ataxin 2 (atxn2), Danio rerio

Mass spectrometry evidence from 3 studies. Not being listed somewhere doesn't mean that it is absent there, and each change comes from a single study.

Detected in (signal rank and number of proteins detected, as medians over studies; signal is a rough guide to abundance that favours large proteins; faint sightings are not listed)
ventricle  #2400 of 5000 (1 study)
atrium  #2400 of 5300 (1 study)
larval trunk  #3700 of 6800 (1 study)
PAC2 cells  #4200 of 6400 (1 study)